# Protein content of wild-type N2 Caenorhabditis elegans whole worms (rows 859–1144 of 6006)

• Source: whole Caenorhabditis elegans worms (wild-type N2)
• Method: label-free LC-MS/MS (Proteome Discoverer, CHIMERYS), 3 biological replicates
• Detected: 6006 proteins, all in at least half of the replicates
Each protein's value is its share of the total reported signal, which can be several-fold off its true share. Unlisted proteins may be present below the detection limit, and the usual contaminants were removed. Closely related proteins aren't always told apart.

859. goa-1 Guanine nucleotide-binding protein G(o) subunit alpha [P51875]	160 ppm
860. his-24 Histone 24 [P10771]	160 ppm
861. CELE_H03A11.2 NLPC_P60 domain-containing protein [G5EFE3]	160 ppm
862. let-92 Serine/threonine-protein phosphatase 2A catalytic subunit [G5EGK8]	160 ppm
863. C37C3.2 Eukaryotic translation initiation factor 5 [Q22918]	160 ppm
864. tin-44 Probable mitochondrial import inner membrane translocase subunit tin-44 [O02161]	160 ppm
865. rpn-13 Proteasomal ubiquitin receptor ADRM1 homolog [Q09289]	160 ppm
866. zig-12 Ig-like domain-containing protein [Q21465]	160 ppm
867. aagr-4 Gal_mutarotas_2 domain-containing protein [O17352]	160 ppm
868. toe-1 HEAT repeat-containing protein 1 homolog [Q23495]	160 ppm
869. nduf-7 Probable NADH dehydrogenase [ubiquinone] iron-sulfur protein 7, mitochondrial [Q94360]	160 ppm
870. bckd-1b Transket_pyr domain-containing protein [Q93619]	160 ppm
871. eif-3.I Eukaryotic translation initiation factor 3 subunit I [Q965S8]	160 ppm
872. maoc-1 MAO-C-like dehydratase domain [Q19058]	160 ppm
873. trap-3 Translocon-associated protein subunit gamma [Q95XS1]	160 ppm
874. dnj-13 J domain-containing protein [Q20774]	160 ppm
875. misc-1 Mitochondrial 2-oxoglutarate/malate carrier protein [P90992]	160 ppm
876. F15G9.1 Uncharacterized protein F15G9.1 [Q10033]	150 ppm
877. CELE_F53F4.11 Ribosomal l1 domain-containing protein [Q20720]	150 ppm
878. xdh-1 xanthine dehydrogenase [O17892]	150 ppm
879. hpo-34 Zinc finger protein [K8FDY0]	150 ppm
880. CELE_F20G2.2 NAD(P)-binding protein [Q93545]	150 ppm
881. mlc-4 Myosin regulatory light chain [Q09510]	150 ppm
882. alp-1 ALP/Enigma encoding [G5EFL5]	150 ppm
883. ZK673.2 Probable adenylate kinase isoenzyme ZK673.2 [Q09629]	150 ppm
884. maph-1.1 Microtubule-associated protein homolog maph-1.1 [P91859]	150 ppm
885. haly-1 Histidine ammonia-lyase [Q20502]	150 ppm
886. C16A3.5 NADH dehydrogenase [ubiquinone] 1 beta subcomplex subunit 9 [Q18036]	150 ppm
887. ppw-1 Piwi-like protein [Q86NJ8]	150 ppm
888. srrt-1 Serrate RNA effector molecule homolog [Q966L5]	150 ppm
889. nuo-2 NADH dehydrogenase [ubiquinone] iron-sulfur protein 3, mitochondrial [Q86NC2]	150 ppm
890. wago-4 Argonaute protein wago-4 [O62275]	150 ppm
891. hrde-1 Argonaute protein hrde-1 [Q09249]	150 ppm
892. C27H6.8 MYG1 protein C27H6.8 [O17606]	150 ppm
893. perm-3 ER membrane protein complex subunit 4 [Q9N4N3]	150 ppm
894. CELE_VF13D12L.3 Malate dehydrogenase [G5EDW8]	150 ppm
895. egl-30 Guanine nucleotide-binding protein subunit alpha [G5EGU1]	150 ppm
896. ppm-1.G Protein phosphatase ppm-1.G [P49595]	150 ppm
897. eps-8 SH3 domain-containing protein [A0A4V6M3U0]	150 ppm
898. ubc-20 E2 ubiquitin-conjugating enzyme [Q9TZ69]	150 ppm
899. tag-273 LIM zinc-binding domain-containing protein [A0A061AD47]	150 ppm
900. SRP54 Signal recognition particle 54 kDa protein [G5EE80]	150 ppm
901. teg-4 CPSF_A domain-containing protein [O44985]	150 ppm
902. garr-1 Probable H/ACA ribonucleoprotein complex subunit 1-like protein [Q9TYK1]	150 ppm
903. nid-1 NIDogen (Basement membrane protein) [Q93791]	150 ppm
904. pfd-6 Probable prefoldin subunit 6 [P52554]	150 ppm
905. pfkb-1.1 6PF2K domain-containing protein [Q9N590]	150 ppm
906. pycr-1 pyrroline-5-carboxylate reductase [Q21544]	150 ppm
907. vha-16 V-type proton ATPase subunit [Q95YD5]	150 ppm
908. gpa-7 Guanine nucleotide-binding protein alpha-7 subunit [Q21917]	150 ppm
909. K02F3.2 Probable calcium-binding mitochondrial carrier K02F3.2 [Q21153]	150 ppm
910. CELE_Y16B4A.2 Carboxypeptidase [K8ESM2]	150 ppm
911. ctc-2 Cytochrome c oxidase subunit 2 [P24894]	150 ppm
912. sax-7 Fibronectin type-III domain-containing protein [Q53U87]	150 ppm
913. elo-6 Long chain fatty acid elongase 6 [Q20303]	150 ppm
914. tmed-10 GOLD domain-containing protein [Q20546]	150 ppm
915. adah-1 A_deaminase domain-containing protein [H2KYI5]	150 ppm
916. acs-17 Fatty Acid CoA Synthetase family [Q18660]	140 ppm
917. C14F11.4 AIP3 domain-containing protein [B3WFT8]	140 ppm
918. vha-1 V-type proton ATPase 16 kDa proteolipid subunit c 1 [Q21898]	140 ppm
919. idh-2 Isocitrate dehydrogenase [O17643]	140 ppm
920. pqn-87 MATH domain-containing protein [K8ESL3]	140 ppm
921. CELE_T25G3.3 60S ribosomal export protein NMD3 [Q22792]	140 ppm
922. sar-1 Small COPII coat GTPase SAR1 [Q23445]	140 ppm
923. pnp-1 Purine nucleoside phosphorylase [U4PSA1]	140 ppm
924. xpo-2 Exportin-2 [Q965V4]	140 ppm
925. cri-3 Conserved regulator of innate immunity protein 3 [Q21018]	140 ppm
926. CELE_Y105C5B.5 DUF4440 domain-containing protein [Q9U315]	140 ppm
927. nsf-1 Vesicle-fusing ATPase [Q94392]	140 ppm
928. adh-1 Alcohol dehydrogenase 1 [Q17334]	140 ppm
929. eftu-2 Tr-type G domain-containing protein [Q23463]	140 ppm
930. swsn-1 SANT domain-containing protein [H8ESF3]	140 ppm
931. rsp-2 Probable splicing factor, arginine/serine-rich 2 [Q23120]	140 ppm
932. mct-3 MFS domain-containing protein [Q93896]	140 ppm
933. umps-1 Uridine 5'-monophosphate synthase [G5EDZ2]	140 ppm
934. mtss-1 Single-stranded DNA-binding protein, mitochondrial [P34496]	140 ppm
935. lys-4 LYSozyme [Q20964]	140 ppm
936. mcm-6 DNA replication licensing factor mcm-6 [P34647]	140 ppm
937. npp-10 Nuclear pore complex protein Nup98-Nup96 [G5EEH9]	140 ppm
938. mcm-2 DNA replication licensing factor MCM2 [Q9XXI9]	140 ppm
939. CELE_T05H10.1 Ubiquitin carboxyl-terminal hydrolase 47 [Q22240]	140 ppm
940. CELE_Y18D10A.11 Dynein regulatory complex subunit 4 [Q9XW20]	140 ppm
941. CELE_Y45F10D.7 WD_REPEATS_REGION domain-containing protein [O62477]	140 ppm
942. abu-13 Activated in Blocked Unfolded protein response [Q20936]	140 ppm
943. cpr-6 Cathepsin B-like cysteine proteinase 6 [P43510]	140 ppm
944. CELE_F45D11.14 AAA domain-containing protein [Q9N5T2]	140 ppm
945. ddx-19 RNA helicase [Q22308]	140 ppm
946. asp-3 Aspartic protease 3 [P55956]	140 ppm
947. cyp-37a1 CYtochrome P450 family [Q9XVA6]	140 ppm
948. CELE_W01A11.1 Epoxide hydrolase [Q23068]	140 ppm
949. CELE_Y25C1A.13 Delta(3,5)-Delta(2,4)-dienoyl-CoA isomerase, mitochondrial [Q9TYL2]	140 ppm
950. bub-3 Mitotic checkpoint protein bub-3 [Q9XWH0]	140 ppm
951. lbp-5 Fatty acid-binding protein homolog 5 [O01814]	140 ppm
952. rho-1 Ras-like GTP-binding protein rhoA [Q22038]	140 ppm
953. mtr-4 mRNA transport homolog 4 [Q23223]	130 ppm
954. fubl-1 K Homology domain-containing protein [Q17935]	130 ppm
955. ctsa-1.2 Serine carboxypeptidase ctsa-1.2 [P52715]	130 ppm
956. CELE_F35G12.12 26S proteasome non-ATPase regulatory subunit 5 [Q20058]	130 ppm
957. C18E9.4 NADH dehydrogenase [ubiquinone] 1 beta subcomplex subunit 3 [Q18095]	130 ppm
958. F52B11.2 Probable phosphomannomutase [Q9XUE6]	130 ppm
959. gtf-2f1 Transcription initiation factor IIF subunit alpha [Q17558]	130 ppm
960. CELE_T19D12.4 VWFA domain-containing protein [O76836]	130 ppm
961. map-2 Methionine aminopeptidase 2 [H1UBK1]	130 ppm
962. acox-1.1 Acyl-coenzyme A oxidase acox-1.1 [O62140]	130 ppm
963. C36A4.4 Probable UDP-N-acetylglucosamine pyrophosphorylase [Q18493]	130 ppm
964. mag-1 Protein mago nashi homolog [P49029]	130 ppm
965. ubql-1 Ubiquilin [G5EFF7]	130 ppm
966. mvk-1 MeValonate Kinase [A0A8S4QB65]	130 ppm
967. cpr-5 Cathepsin B-like cysteine proteinase 5 [P43509]	130 ppm
968. CELE_Y94H6A.10 Ulp1 protease family, C-terminal catalytic domain containing protein [Q75MI6]	130 ppm
969. hsr-9 Protein hsr-9 [Q7JKP6]	130 ppm
970. clp-1 Calpain clp-1 [P34308]	130 ppm
971. nifk-1 RRM domain-containing protein [Q22135]	130 ppm
972. C35A5.8 Importin N-terminal domain-containing protein [Q18476]	130 ppm
973. CELE_Y38E10A.22 Armadillo-type protein [H2KMK6]	130 ppm
974. asp-13 Peptidase A1 domain-containing protein [Q22972]	130 ppm
975. ncs-2 Neuronal calcium sensor 2 [P36609]	130 ppm
976. nex-2 Annexin [Q27512]	130 ppm
977. gst-28 Glutathione S-Transferase [Q9NAB2]	130 ppm
978. acdh-11 Acyl-CoA dehydrogenase family member 11 [Q9XWZ2]	130 ppm
979. npp-6 Nuclear Pore complex Protein [Q8T8M4]	130 ppm
980. Y54F10AM.8 Putative phospholipase B-like 3 [Q9BL07]	130 ppm
981. srp-7 SERPIN domain-containing protein [A9Z1L1]	130 ppm
982. lonp-1 Lon protease homolog, mitochondrial [O44952]	130 ppm
983. CELE_D1054.10 DUF1525 domain-containing protein [Q18943]	130 ppm
984. ZK370.4 Patatin-like phospholipase domain-containing protein ZK370.4 [Q02331]	130 ppm
985. immt-2 MICOS complex subunit MIC60-2 [Q9XXN2]	130 ppm
986. CELE_F32A11.1 Mitochondrial import inner membrane translocase subunit Tim21 [O62198]	130 ppm
987. ufm-1 Ubiquitin-fold modifier 1 [P34661]	130 ppm
988. cah-4 Alpha-carbonic anhydrase domain-containing protein [Q21614]	130 ppm
989. rod-1 Kinetochore-associated protein rod-1 [Q20849]	130 ppm
990. imb-1 Importin N-terminal domain-containing protein [Q9BIB8]	130 ppm
991. ints-9 Beta-Casp domain-containing protein [Q95ZM2]	130 ppm
992. let-70 Ubiquitin-conjugating enzyme E2 2 [P35129]	130 ppm
993. eif-6 Eukaryotic translation initiation factor 6 [O62106]	130 ppm
994. unc-78 Actin-interacting protein 1 [Q11176]	130 ppm
995. ztf-7 Zinc finger protein ztf-7 [Q20448]	130 ppm
996. CELE_Y73E7A.1 Coiled-coil domain-containing protein 124 [Q9GUM1]	130 ppm
997. cytb-5.2 Cytochrome b5 heme-binding domain-containing protein [O01816]	130 ppm
998. prdh-1 Proline dehydrogenase 1, mitochondrial [O45228]	120 ppm
999. ccar-1 SAP domain-containing protein [A0A0S4XR43]	120 ppm
1000. vps-32.1 Related to yeast Vacuolar Protein Sorting factor [Q18886]	120 ppm
1001. cul-6 Cullin-6 [Q21346]	120 ppm
1002. rpa-2 RPA_C domain-containing protein [Q95Y97]	120 ppm
1003. CELE_F38A1.8 SRP54 domain-containing protein [G4RYA5]	120 ppm
1004. saps-1 Serine/threonine-protein phosphatase 6 regulatory subunit [B2D6K9]	120 ppm
1005. arx-2 Actin-related protein 2 [P53489]	120 ppm
1006. tspo-1 TranSlocator PrOtein homolog [B3WFW9]	120 ppm
1007. tiar-1 Cytotoxic granule-associated RNA binding protein tiar-1 [Q95QV8]	120 ppm
1008. cul-1 Cullin-1 [Q17389]	120 ppm
1009. fat-6 Delta(9)-fatty-acid desaturase fat-6 [G5EGN2]	120 ppm
1010. adr-1 A-to-I RNA editing regulator adr-1 [Q9U3D6]	120 ppm
1011. coq-5 2-methoxy-6-polyprenyl-1,4-benzoquinol methylase, mitochondrial [P34666]	120 ppm
1012. pyk-2 Pyruvate kinase [Q23539]	120 ppm
1013. Y37D8A.2 Putative phospholipase B-like 1 [Q9XWV2]	120 ppm
1014. arx-4 Probable actin-related protein 2/3 complex subunit 2 [Q8WTM6]	120 ppm
1015. tfg-1 Protein tfg-1 [Q9U1W1]	120 ppm
1016. grd-5 Ground-like domain-containing protein [O16462]	120 ppm
1017. asp-2 Peptidase A1 domain-containing protein [Q86NE0]	120 ppm
1018. mrps-22 Mitochondrial Ribosomal Protein, Small [Q9U3Q0]	120 ppm
1019. B0511.6 RNA helicase [O61815]	120 ppm
1020. CELE_F10E7.5 Ribosome assembly factor mrt4 [Q19302]	120 ppm
1021. lin-53 Probable histone-binding protein lin-53 [P90916]	120 ppm
1022. kcc-1 K+/Cl- Cotransporter [S6FWN4]	120 ppm
1023. pptr-1 Serine/threonine-protein phosphatase 2A regulatory subunit pptr-1 [O18178]	120 ppm
1024. cope-1 Coatomer subunit epsilon [O62246]	120 ppm
1025. CELE_F21C10.7 Alpha-galactosidase [Q19663]	120 ppm
1026. CELE_ZK1307.8 Glucosidase 2 subunit beta [G5EC87]	120 ppm
1027. ajm-1 Apical junction molecule ajm-1 [A0A1C3NSL9]	120 ppm
1028. cdc-37 Hsp90 chaperone protein kinase-targeting subunit [Q336L8]	120 ppm
1029. CELE_Y7A5A.1 FAD-binding PCMH-type domain-containing protein [Q9XVZ2]	120 ppm
1030. pat-2 Integrin alpha pat-2 [P34446]	120 ppm
1031. phy-2 Prolyl 4-hydroxylase subunit alpha-2 [Q20065]	120 ppm
1032. CELE_H06I04.3 Putative rRNA methyltransferase [Q9N5N9]	120 ppm
1033. rpb-2 DNA-directed RNA polymerase II subunit RPB2 [Q10578]	120 ppm
1034. CELE_R02F2.7 Myb-binding protein 1A-like protein [Q21649]	120 ppm
1035. snr-6 Probable small nuclear ribonucleoprotein E [Q9XTU6]	120 ppm
1036. vpr-1 Major sperm protein [O44782]	120 ppm
1037. lpd-6 Brix domain-containing protein [O44991]	120 ppm
1038. noah-1 NOmpA Homolog (Drosophila nompA: no mechanoreceptor potential A) [H8W3Y1]	120 ppm
1039. CELE_Y71H2AM.4 NADH dehydrogenase [ubiquinone] 1 subunit C2 [Q9BL33]	120 ppm
1040. glrx-3 Glutaredoxin 3 [H2KZJ5]	120 ppm
1041. sgt-1 SGTA_dimer domain-containing protein [Q21746]	120 ppm
1042. npp-20 Protein SEC13 homolog [Q9N4A7]	120 ppm
1043. rrp-8 Ribosomal RNA-processing protein 8 [O44410]	120 ppm
1044. CELE_E04F6.4 PLD phosphodiesterase domain-containing protein [Q19056]	120 ppm
1045. sup-46 SUPpressor [Q9XVS2]	120 ppm
1046. sdha-2 Succinate dehydrogenase [ubiquinone] flavoprotein subunit, mitochondrial [O44954]	120 ppm
1047. mca-2 Calcium-transporting ATPase [Q9TYP9]	120 ppm
1048. dnc-1 Dynactin subunit 1 [Q23542]	120 ppm
1049. tcer-1 WW domain-containing protein [Q95PX7]	120 ppm
1050. rab-7 RAB family [Q23146]	110 ppm
1051. mct-6 MFS domain-containing protein [O17328]	110 ppm
1052. unc-112 Protein unc-112 [Q18685]	110 ppm
1053. snx-3 PX domain-containing protein [Q9XW41]	110 ppm
1054. dif-1 Protein dif-1 [Q27257]	110 ppm
1055. mct-4 MFS domain-containing protein [H2L0E5]	110 ppm
1056. gst-13 Glutathione S-Transferase [Q22814]	110 ppm
1057. wdr-4 tRNA (guanine-N(7)-)-methyltransferase non-catalytic subunit [Q23232]	110 ppm
1058. CELE_W04C9.2 MICOS complex subunit MIC13 [Q9TZE0]	110 ppm
1059. ver-3 Tyrosine-protein kinase receptor ver-3 [Q21038]	110 ppm
1060. pcp-3 Prolyl Carboxy Peptidase like [O02252]	110 ppm
1061. CELE_ZK1055.7 Protein F37C4.5 [O76449]	110 ppm
1062. T28D9.1 Uncharacterized protein T28D9.1 [Q10020]	110 ppm
1063. wah-1 Worm AIF (Apoptosis inducing factor) Homolog [Q9U229]	110 ppm
1064. ccdc-47 Coiled-coil domain-containing protein 47 [Q23382]	110 ppm
1065. agl-1 Glycogen debranching enzyme [O62334]	110 ppm
1066. F54D5.7 Probable glutaryl-CoA dehydrogenase, mitochondrial [Q20772]	110 ppm
1067. fard-1 Fatty acyl-CoA reductase [Q9TZL9]	110 ppm
1068. asna-1 ATPase asna-1 [P30632]	110 ppm
1069. aprt-1 Adenine phosphoribosyltransferase [P91455]	110 ppm
1070. F27D4.4 Zinc finger CCCH domain-containing protein 15 homolog [Q93618]	110 ppm
1071. czw-1 Centromere/kinetochore protein zw10 homolog [Q19642]	110 ppm
1072. ndrr-1 Protein NDRG3 [Q9U283]	110 ppm
1073. C18A3.3 Probable rRNA-processing protein EBP2 homolog [Q09958]	110 ppm
1074. dnc-2 Probable dynactin subunit 2 [Q09248]	110 ppm
1075. wapl-1 Wings apart-like protein homolog 1 [H2L0H5]	110 ppm
1076. cnx-1 Calnexin [P34652]	110 ppm
1077. msd-2 MSP domain-containing protein [G5EEJ7]	110 ppm
1078. F26H9.5 Probable phosphoserine aminotransferase [P91856]	110 ppm
1079. imp-2 Intramembrane protease 2 [P49049]	110 ppm
1080. pab-2 Polyadenylate-binding protein [Q19579]	110 ppm
1081. snr-4 Probable small nuclear ribonucleoprotein Sm D2 [Q18786]	110 ppm
1082. pgam-5 Serine/threonine-protein phosphatase Pgam5, mitochondrial [Q09422]	110 ppm
1083. CELE_T21H3.1 Lipase_3 domain-containing protein [H2KZV5]	110 ppm
1084. sart-3 Spliceosome associated factor 3, U4/U6 recycling protein [Q17430]	110 ppm
1085. C11D2.7 PUA domain-containing protein [Q8MXH7]	110 ppm
1086. C02F5.3 Uncharacterized GTP-binding protein C02F5.3 [P34280]	110 ppm
1087. CELE_Y51H1A.3 NADH dehydrogenase [ubiquinone] 1 beta subcomplex subunit 8, mitochondrial [Q9XWJ5]	110 ppm
1088. CELE_F32D8.12 FAD-binding PCMH-type domain-containing protein [Q8I4K2]	110 ppm
1089. npp-8 Nuclear Pore complex Protein [Q95Y15]	110 ppm
1090. emb-4 AAA_12 domain-containing protein [Q9U1Q7]	110 ppm
1091. CELE_ZK550.3 Peptidase_M3 domain-containing protein [O62512]	110 ppm
1092. lpd-9 LiPid Depleted [Q22641]	110 ppm
1093. rpoa-2 DNA-directed RNA polymerase I subunit RPA2 homolog [Q27493]	110 ppm
1094. spcs-3 Signal peptidase complex subunit 3 [P34525]	110 ppm
1095. tomm-70 Mitochondrial import receptor subunit tomm-70 [Q02335]	110 ppm
1096. tdo-2 Tryptophan 2,3-dioxygenase [Q09474]	110 ppm
1097. nkat-3 Aminotran_1_2 domain-containing protein [Q8MP09]	110 ppm
1098. Y92H12BR.3 Uncharacterized protein Y92H12BR.3 [Q9BPN8]	110 ppm
1099. lmp-1 LAMP family protein lmp-1 [Q11117]	110 ppm
1100. CELE_F40A3.3 Phosphatidylethanolamine-binding protein homolog F40A3.3 [A0A0K3ASH2]	110 ppm
1101. lys-1 Lysozyme-like protein 1 [O62415]	110 ppm
1102. cul-4 Cullin-4 [Q17392]	110 ppm
1103. tmed-4 GOLD domain-containing protein [Q9U1Z4]	110 ppm
1104. atic-1 Bifunctional purine biosynthesis protein ATIC [Q95QQ4]	110 ppm
1105. famh-136 FAM161 homolog famh-136 [P30629]	110 ppm
1106. ykt-6 YKT6 (Yeast v-SNARE) homolog [Q9TXZ9]	110 ppm
1107. let-721 Electron transfer flavoprotein-ubiquinone oxidoreductase, mitochondrial [Q11190]	110 ppm
1108. acp-1 Putative acid phosphatase 1 [Q23534]	110 ppm
1109. CELE_ZK1321.4 PDZ domain-containing protein [G5EFP2]	110 ppm
1110. smc-3 Structural maintenance of chromosomes protein 3 [B2FDA8]	110 ppm
1111. haf-4 HAlF transporter (PGP related) [Q9TZD9]	110 ppm
1112. nex-3 Annexin [Q27473]	110 ppm
1113. golg-4 GRIP domain-containing protein [A0A3P6PCP8]	110 ppm
1114. kin-36 Protein kinase domain-containing protein [A0A1I6CMA1]	110 ppm
1115. mif-2 MIF-like protein mif-2 [G3MU38]	110 ppm
1116. smc-4 Structural maintenance of chromosomes protein 4 [Q20060]	110 ppm
1117. spcs-2 Signal peptidase complex subunit 2 [Q9XWW1]	110 ppm
1118. lpd-7 Pescadillo homolog [Q95Y89]	110 ppm
1119. fkb-1 peptidylprolyl isomerase [Q20107]	110 ppm
1120. T07C4.3 SPK domain-containing protein [A0A8S4SL88]	110 ppm
1121. aagr-2 P-type domain-containing protein [Q21750]	110 ppm
1122. ttr-51 TransThyretin-Related family domain [O62289]	110 ppm
1123. CELE_Y48G10A.1 S-formylglutathione hydrolase [G5EF86]	110 ppm
1124. ufd-3 Ubiquitin fusion degradation protein 3 homolog [G5EES6]	110 ppm
1125. abts-1 Anion exchange protein [B3WFV9]	110 ppm
1126. CELE_T09B4.5 Uncharacterized protein [O02155]	110 ppm
1127. gfat-2 glutamine--fructose-6-phosphate transaminase (isomerizing) [Q19699]	110 ppm
1128. clik-3 CaLponIn-liKe proteins [O61848]	100 ppm
1129. haf-9 ABC transmembrane type-1 domain-containing protein [O44897]	100 ppm
1130. aipl-1 ANAPC4_WD40 domain-containing protein [O17939]	100 ppm
1131. pro-1 Pre-rRNA-processing protein pro-1 [Q22006]	100 ppm
1132. T24H10.1 Putative transcription elongation factor S-II [P52652]	100 ppm
1133. isw-1 Chromatin-remodeling complex ATPase chain isw-1 [P41877]	100 ppm
1134. CELE_Y54H5A.1 CAF1C_H4-bd domain-containing protein [Q9N393]	100 ppm
1135. ZK1073.1 Uncharacterized protein ZK1073.1 [O02485]	100 ppm
1136. T26C12.1 2-hydroxyacyl-CoA lyase 2 [O61856]	100 ppm
1137. CELE_Y75B8A.7 U3 small nucleolar ribonucleoprotein protein MPP10 [Q9XW58]	100 ppm
1138. cdkr-3 CDK5RAP3 protein homolog [Q9U2Y2]	100 ppm
1139. rab-6.2 Ras-related protein rab-6.2 [Q22782]	100 ppm
1140. CELE_K09E2.3 DUF1513 domain-containing protein [Q21392]	100 ppm
1141. paic-1 Probable multifunctional protein ADE2 [Q10457]	100 ppm
1142. uaf-1 Splicing factor U2AF 65 kDa subunit [P90978]	100 ppm
1143. stt-3 Dolichyl-diphosphooligosaccharide--protein glycosyltransferase subunit stt-3 [P46975]	100 ppm
1144. lec-8 Probable galaptin lec-8 [Q09610]	100 ppm